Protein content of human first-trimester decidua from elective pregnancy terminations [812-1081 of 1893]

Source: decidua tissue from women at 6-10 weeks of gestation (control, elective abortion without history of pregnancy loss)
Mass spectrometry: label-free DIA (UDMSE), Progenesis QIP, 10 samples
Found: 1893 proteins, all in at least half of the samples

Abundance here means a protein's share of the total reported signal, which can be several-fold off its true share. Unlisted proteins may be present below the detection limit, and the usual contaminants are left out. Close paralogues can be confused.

NDUFA9 (NADH dehydrogenase [ubiquinone] 1 alpha subcomplex subunit 9, mitochondrial): 240 ppm; C11orf54 (Ester hydrolase C11orf54): 240 ppm; RBP7 (Retinoid-binding protein 7): 240 ppm; CCM2 (Cerebral cavernous malformations 2 protein): 240 ppm; PIAS3 (E3 SUMO-protein ligase PIAS3): 240 ppm; TTBK1 (Tau-tubulin kinase 1): 240 ppm; IQGAP3 (Ras GTPase-activating-like protein IQGAP3): 230 ppm; PYCR1 (Pyrroline-5-carboxylate reductase 1, mitochondrial): 230 ppm; ECH1 (Delta(3,5)-Delta(2,4)-dienoyl-CoA isomerase, mitochondrial): 230 ppm; BGN (Biglycan): 230 ppm; HNRNPH1 (Heterogeneous nuclear ribonucleoprotein H): 230 ppm; TYMP (Thymidine phosphorylase): 230 ppm; NAGK (N-acetyl-D-glucosamine kinase): 230 ppm; OCRL (Inositol polyphosphate 5-phosphatase OCRL): 230 ppm; POR (NADPH--cytochrome P450 reductase): 230 ppm; NDUFA13 (NADH dehydrogenase [ubiquinone] 1 alpha subcomplex subunit 13): 230 ppm; GGT5 (Glutathione hydrolase 5 proenzyme): 230 ppm; PAFAH1B1 (Platelet-activating factor acetylhydrolase IB subunit beta): 230 ppm; RBM20 (RNA-binding protein 20): 230 ppm; ARL6IP5 (PRA1 family protein 3): 230 ppm; CKM (Creatine kinase M-type): 230 ppm; PPA1 (Inorganic pyrophosphatase): 230 ppm; CDK20 (Cyclin-dependent kinase 20): 220 ppm; KICS2 (KICSTOR subunit 2): 220 ppm; RLF (Zinc finger protein Rlf): 220 ppm; PLCB4 (1-phosphatidylinositol 4,5-bisphosphate phosphodiesterase beta-4): 220 ppm.
ITGA5 (Integrin alpha-5): 220 ppm; CSRP1 (Cysteine and glycine-rich protein 1): 220 ppm; DYSF (Dysferlin): 220 ppm; CPNE9 (Copine-9): 220 ppm; ARF1/ARF3 (ADP-ribosylation factor 1): 220 ppm; PSMA6 (Proteasome subunit alpha type-6): 220 ppm; GLUD1 (Glutamate dehydrogenase 1, mitochondrial): 220 ppm; PRKCSH (Glucosidase 2 subunit beta): 220 ppm; RPL35 (Large ribosomal subunit protein uL29): 220 ppm; CAPZB (F-actin-capping protein subunit beta): 220 ppm; EFHD2 (EF-hand domain-containing protein D2): 220 ppm; DENND2A (DENN domain-containing protein 2A): 220 ppm; ILK (Scaffold protein ILK): 220 ppm; CCAR2 (Cell cycle and apoptosis regulator protein 2): 220 ppm; SETSIP (Protein SETSIP): 220 ppm; ALDH2 (Aldehyde dehydrogenase, mitochondrial): 220 ppm; RALB (Ras-related protein Ral-B): 220 ppm; RAB5C (Ras-related protein Rab-5C): 220 ppm; AP3B1 (AP-3 complex subunit beta-1): 210 ppm; KIF18A (Kinesin-like protein KIF18A): 210 ppm; SH3GL3 (Endophilin-A3): 210 ppm; SERPINF1 (Pigment epithelium-derived factor): 210 ppm; RNASE3 (Eosinophil cationic protein): 210 ppm; GH2/GH1 (Growth hormone variant): 210 ppm; PTPN6 (Tyrosine-protein phosphatase non-receptor type 6): 210 ppm; COX4I1 (Cytochrome c oxidase subunit 4 isoform 1, mitochondrial): 210 ppm.
PSMA1 (Proteasome subunit alpha type-1): 210 ppm; SCP2 (Sterol carrier protein 2): 210 ppm; MRTO4 (mRNA turnover protein 4 homolog): 210 ppm; PABPC1 (Polyadenylate-binding protein 1): 210 ppm; PSME2 (Proteasome activator complex subunit 2): 210 ppm; CUL4B (Cullin-4B): 210 ppm; FANCA (Fanconi anemia group A protein): 210 ppm; GPX1 (Glutathione peroxidase 1): 210 ppm; SSBP1 (Single-stranded DNA-binding protein, mitochondrial): 210 ppm; PSAP (Prosaposin): 210 ppm; ST13P5 (Putative protein FAM10A5): 200 ppm; ATP2B3 (Plasma membrane calcium-transporting ATPase 3): 200 ppm; HLA-DRA (HLA class II histocompatibility antigen, DR alpha chain): 200 ppm; FAU (Ubiquitin-like FUBI-ribosomal protein eS30 fusion protein): 200 ppm; ASAH1 (Acid ceramidase): 200 ppm; ANPEP (Aminopeptidase N): 200 ppm; RAB2A (Ras-related protein Rab-2A): 200 ppm; PGK2 (Phosphoglycerate kinase 2): 200 ppm; MYBPC1 (Myosin-binding protein C, slow-type): 200 ppm; CTNND1 (Catenin delta-1): 200 ppm; HSF2BP (Heat shock factor 2-binding protein): 200 ppm; ITIH1 (Inter-alpha-trypsin inhibitor heavy chain H1): 200 ppm; KANSL3 (KAT8 regulatory NSL complex subunit 3): 200 ppm; F11R (Junctional adhesion molecule A): 200 ppm; RTN4 (Reticulon-4): 200 ppm; BUB3 (Mitotic checkpoint protein BUB3): 200 ppm.
H6PD (GDH/6PGL endoplasmic bifunctional protein): 200 ppm; CDH11 (Cadherin-11): 200 ppm; GNA13 (Guanine nucleotide-binding protein subunit alpha-13): 200 ppm; FSCN1 (Fascin): 190 ppm; PBXIP1 (Pre-B-cell leukemia transcription factor-interacting protein 1): 190 ppm; STX7 (Syntaxin-7): 190 ppm; PGAM1 (Phosphoglycerate mutase 1): 190 ppm; CD59 (CD59 glycoprotein): 190 ppm; MACROH2A1 (Core histone macro-H2A.1): 190 ppm; LINC03040 (Uncharacterized protein LINC03040): 190 ppm; PIBF1 (Progesterone-induced-blocking factor 1): 190 ppm; ATP1A1 (Sodium/potassium-transporting ATPase subunit alpha-1): 190 ppm; NME2 (Nucleoside diphosphate kinase B): 190 ppm; PSG8 (Pregnancy-specific beta-1-glycoprotein 8): 190 ppm; HARS1 (Histidine--tRNA ligase, cytoplasmic): 190 ppm; ARPC1B (Actin-related protein 2/3 complex subunit 1B): 190 ppm; ERLIN1 (Erlin-1): 190 ppm; MYOZ2 (Myozenin-2): 190 ppm; RSU1 (Ras suppressor protein 1): 190 ppm; MYOM1 (Myomesin-1): 190 ppm; CHID1 (Chitinase domain-containing protein 1): 190 ppm; DDX39B (Spliceosome RNA helicase DDX39B): 190 ppm; VWA8 (von Willebrand factor A domain-containing protein 8): 190 ppm; LYZ (Lysozyme C): 190 ppm; PABPC1L2A (Polyadenylate-binding protein 1-like 2): 190 ppm; NAA10 (N-alpha-acetyltransferase 10): 190 ppm.
PLOD3 (Multifunctional procollagen lysine hydroxylase and glycosyltransferase LH3): 190 ppm; UNC5B (Netrin receptor UNC5B): 180 ppm; ZYX (Zyxin): 180 ppm; EFEMP1 (EGF-containing fibulin-like extracellular matrix protein 1): 180 ppm; PGAM2 (Phosphoglycerate mutase 2): 180 ppm; GNB2/GNB4 (Guanine nucleotide-binding protein G(I)/G(S)/G(T) subunit beta-2): 180 ppm; NPR2 (Atrial natriuretic peptide receptor 2): 180 ppm; TTR (Transthyretin): 180 ppm; TMX1 (Thioredoxin-related transmembrane protein 1): 180 ppm; SART3 (Spliceosome associated factor 3, U4/U6 recycling protein): 180 ppm; RAPGEF1 (Rap guanine nucleotide exchange factor 1): 180 ppm; CLIC1 (Chloride intracellular channel protein 1): 180 ppm; AGPAT3 (1-acyl-sn-glycerol-3-phosphate acyltransferase gamma): 180 ppm; ESD (S-formylglutathione hydrolase): 180 ppm; ARHGEF40 (Rho guanine nucleotide exchange factor 40): 180 ppm; ENO3 (Beta-enolase): 180 ppm; HLA-G (HLA class I histocompatibility antigen, alpha chain G): 180 ppm; ABL2 (Tyrosine-protein kinase ABL2): 180 ppm; DCTN2 (Dynactin subunit 2): 180 ppm; PPP1CC (Serine/threonine-protein phosphatase PP1-gamma catalytic subunit): 180 ppm; COL4A5 (Collagen alpha-5(IV) chain): 180 ppm; PSMB3 (Proteasome subunit beta type-3): 180 ppm; PLXNA3 (Plexin-A3): 180 ppm; C10orf90 ((E2-independent) E3 ubiquitin-conjugating enzyme FATS): 180 ppm; SEC62 (Translocation protein SEC62): 180 ppm; GSR (Glutathione reductase, mitochondrial): 180 ppm.
FH (Fumarate hydratase, mitochondrial): 170 ppm; PXDNL (Probable oxidoreductase PXDNL): 170 ppm; SRSF3 (Serine/arginine-rich splicing factor 3): 170 ppm; RPL22 (Large ribosomal subunit protein eL22): 170 ppm; HGD (Homogentisate 1,2-dioxygenase): 170 ppm; CRMP1 (Dihydropyrimidinase-related protein 1): 170 ppm; AKR1A1 (Aldo-keto reductase family 1 member A1): 170 ppm; MCAM (Cell surface glycoprotein MUC18): 170 ppm; FUS (RNA-binding protein FUS): 170 ppm; OSTF1 (Osteoclast-stimulating factor 1): 170 ppm; SSR4 (Translocon-associated protein subunit delta): 170 ppm; RPL9 (Large ribosomal subunit protein uL6): 170 ppm; ECT2 (Protein ECT2): 170 ppm; BZW2 (eIF5-mimic protein 1): 170 ppm; TARDBP (TAR DNA-binding protein 43): 170 ppm; ATL3 (Atlastin-3): 170 ppm; C8G (Complement component C8 gamma chain): 170 ppm; HMGB1P1 (High mobility group protein B1-like 1): 170 ppm; CAMP (Cathelicidin antimicrobial peptide): 170 ppm; PLXNA2 (Plexin-A2): 160 ppm; RAB39A (Ras-related protein Rab-39A): 160 ppm; SEC22B (Vesicle-trafficking protein SEC22b): 160 ppm; TULP4 (Tubby-related protein 4): 160 ppm; PLIN3 (Perilipin-3): 160 ppm; NT5E (5'-nucleotidase): 160 ppm; CTTN (Src substrate cortactin): 160 ppm.
COL6A6 (Collagen alpha-6(VI) chain): 160 ppm; RHOA (Transforming protein RhoA): 160 ppm; EIF3B (Eukaryotic translation initiation factor 3 subunit B): 160 ppm; CALU (Calumenin): 160 ppm; ACAA1 (3-ketoacyl-CoA thiolase, peroxisomal): 160 ppm; TARS1 (Threonine--tRNA ligase 1, cytoplasmic): 160 ppm; HSD17B12 (Very-long-chain 3-oxoacyl-CoA reductase): 160 ppm; VAPA (Vesicle-associated membrane protein-associated protein A): 160 ppm; PDCD4 (Programmed cell death protein 4): 160 ppm; XPNPEP3 (Xaa-Pro aminopeptidase 3): 160 ppm; AIFM1 (Apoptosis-inducing factor 1, mitochondrial): 160 ppm; TWF2 (Twinfilin-2): 160 ppm; KIF5C (Kinesin heavy chain isoform 5C): 160 ppm; FDX1 (Adrenodoxin, mitochondrial): 160 ppm; RPL38 (Large ribosomal subunit protein eL38): 160 ppm; TUBB4B (Tubulin beta-4B chain): 160 ppm; CDC5L (Cell division cycle 5-like protein): 160 ppm; PPIAL4E/PPIAL4F/PPIAL4D (Peptidyl-prolyl cis-trans isomerase A-like 4E): 160 ppm; HSP90AB3P (Putative heat shock protein HSP 90-beta-3): 160 ppm; PPP1CA (Serine/threonine-protein phosphatase PP1-alpha catalytic subunit): 160 ppm; WDR97 (WD repeat-containing protein 97): 160 ppm; HSPA4L (Heat shock 70 kDa protein 4L): 160 ppm; AOC1 (Diamine oxidase [copper-containing]): 160 ppm; MTCH2 (Mitochondrial carrier homolog 2): 150 ppm; ARHGDIB (Rho GDP-dissociation inhibitor 2): 150 ppm; ATP5PO (ATP synthase peripheral stalk subunit OSCP, mitochondrial): 150 ppm.
SLPI (Antileukoproteinase): 150 ppm; PLS1 (Plastin-1): 150 ppm; NNT (NAD(P) transhydrogenase, mitochondrial): 150 ppm; PSMC4 (26S proteasome regulatory subunit 6B): 150 ppm; EMC2 (ER membrane protein complex subunit 2): 150 ppm; CASP8 (Caspase-8): 150 ppm; SEPTIN14 (Septin-14): 150 ppm; CCDC62 (Coiled-coil domain-containing protein 62): 150 ppm; PTPA (Serine/threonine-protein phosphatase 2A activator): 150 ppm; S100P (Protein S100-P): 150 ppm; FAM184A/FAM50A/TCEAL8 (Protein FAM184A): 150 ppm; RAB10 (Ras-related protein Rab-10): 150 ppm; FKBP10 (Peptidyl-prolyl cis-trans isomerase FKBP10): 150 ppm; PLXNA1 (Plexin-A1): 150 ppm; MYH1 (Myosin-1): 150 ppm; CD81 (CD81 antigen): 150 ppm; HSP90AA2P (Heat shock protein HSP 90-alpha A2): 150 ppm; ELAVL1 (ELAV-like protein 1): 150 ppm; PRKRA (Interferon-inducible double-stranded RNA-dependent protein kinase activator A): 150 ppm; ABCF1 (ATP-binding cassette sub-family F member 1): 150 ppm; HNRNPA0 (Heterogeneous nuclear ribonucleoprotein A0): 150 ppm; PDS5B (Sister chromatid cohesion protein PDS5 homolog B): 150 ppm; ARPC5 (Actin-related protein 2/3 complex subunit 5): 150 ppm; DIS3 (Exosome complex exonuclease RRP44): 150 ppm; SH3GLB1 (Endophilin-B1): 150 ppm; SNRPA (U1 small nuclear ribonucleoprotein A): 150 ppm.
MORC2 (ATPase MORC2): 150 ppm; JCHAIN (Immunoglobulin J chain): 150 ppm; ACTR1A (Alpha-centractin): 150 ppm; KIF4B (Chromosome-associated kinesin KIF4B): 150 ppm; DDAH2 (Putative hydrolase DDAH2): 150 ppm; SSR3 (Translocon-associated protein subunit gamma): 150 ppm; TMOD1 (Tropomodulin-1): 150 ppm; COPG2 (Coatomer subunit gamma-2): 140 ppm; HPGD (15-hydroxyprostaglandin dehydrogenase [NAD(+)]): 140 ppm; DEUP1 (Deuterosome assembly protein 1): 140 ppm; PCBP2 (Poly(rC)-binding protein 2): 140 ppm; IHH (Indian hedgehog protein): 140 ppm; RAB6B/RAB6A/RAB3B (Ras-related protein Rab-6B): 140 ppm; VASP (Vasodilator-stimulated phosphoprotein): 140 ppm; TNNI2 (Troponin I, fast skeletal muscle): 140 ppm; FER1L6 (Fer-1-like protein 6): 140 ppm; UQCRH/UQCRHL (Cytochrome b-c1 complex subunit 6, mitochondrial): 140 ppm; ITSN2 (Intersectin-2): 140 ppm; ASS1 (Argininosuccinate synthase): 140 ppm; BAZ1A (Bromodomain adjacent to zinc finger domain protein 1A): 140 ppm; CFL2 (Cofilin-2): 140 ppm; SGSM3 (Small G protein signaling modulator 3): 140 ppm; SAMHD1 (Deoxynucleoside triphosphate triphosphohydrolase SAMHD1): 140 ppm; SLC25A24 (Mitochondrial adenyl nucleotide antiporter SLC25A24): 140 ppm; PRPF19 (Pre-mRNA-processing factor 19): 140 ppm; KIAA1328 (Protein hinderin): 140 ppm.
SYT5 (Synaptotagmin-5): 140 ppm; FERMT3 (Fermitin family homolog 3): 140 ppm; UFL1 (E3 UFM1-protein ligase 1): 140 ppm; TNNT3 (Troponin T, fast skeletal muscle): 140 ppm; KCTD9 (BTB/POZ domain-containing protein KCTD9): 140 ppm; RPS6KC1 (Ribosomal protein S6 kinase delta-1): 140 ppm; CKB (Creatine kinase B-type): 140 ppm; ZMYND8 (MYND-type zinc finger-containing chromatin reader ZMYND8): 140 ppm; ACTR3B/ACTR3C (Actin-related protein 3B): 130 ppm; FANCM (Fanconi anemia group M protein): 130 ppm; MTUS1 (Microtubule-associated tumor suppressor 1): 130 ppm; POTEKP (Putative beta-actin-like protein 3): 130 ppm; APOD (Apolipoprotein D): 130 ppm; HLA-H (Putative HLA class I histocompatibility antigen, alpha chain H): 130 ppm; C8A (Complement component C8 alpha chain): 130 ppm; CCDC180 (Coiled-coil domain-containing protein 180): 130 ppm; EIF3I (Eukaryotic translation initiation factor 3 subunit I): 130 ppm; HARS2 (Histidine--tRNA ligase, mitochondrial): 130 ppm; ADH5 (Alcohol dehydrogenase class-3): 130 ppm; RPL19 (Large ribosomal subunit protein eL19): 130 ppm; ETFB (Electron transfer flavoprotein subunit beta): 130 ppm; ANKS6 (Ankyrin repeat and SAM domain-containing protein 6): 130 ppm; ARL1 (ADP-ribosylation factor-like protein 1): 130 ppm; HEBP2 (Heme-binding protein 2): 130 ppm; BPGM (Bisphosphoglycerate mutase): 130 ppm; EIF5 (Eukaryotic translation initiation factor 5): 130 ppm.
LVRN (Aminopeptidase Q): 130 ppm; QARS1 (Glutamine--tRNA ligase): 130 ppm; USP5 (Ubiquitin carboxyl-terminal hydrolase 5): 130 ppm; USP14 (Ubiquitin carboxyl-terminal hydrolase 14): 130 ppm; STT3B (Dolichyl-diphosphooligosaccharide--protein glycosyltransferase subunit STT3B): 130 ppm; RPL36 (Large ribosomal subunit protein eL36): 130 ppm; PSMD5 (26S proteasome non-ATPase regulatory subunit 5): 130 ppm; MYL9 (Myosin regulatory light polypeptide 9): 130 ppm; FHL1 (Four and a half LIM domains protein 1): 130 ppm; SEC11B (Putative signal peptidase complex catalytic subunit SEC11B): 130 ppm.